# Y62E10A.11 Putative guanine nucleotide exchange factor MSS4 homolog, Caenorhabditis elegans [Q9U1X4]

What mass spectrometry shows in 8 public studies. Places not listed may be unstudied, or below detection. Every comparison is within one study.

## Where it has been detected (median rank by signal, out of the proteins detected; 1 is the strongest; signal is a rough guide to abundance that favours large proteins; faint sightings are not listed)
• whole organism [#1400 of 4800 (4 studies, 510 to 2200)]
• L4 larva [#2100 of 6000 (1 study)]
• young adult [#3000 of 4900 (1 study)]

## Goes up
• single whole adult Caenorhabditis elegans worms | adult day 10 vs adult day 1 | 1.5-fold (n=10)
• insoluble protein aggregates from Caenorhabditis elegans | day 6 vs day 0, wild type | 2.3-fold (n=3)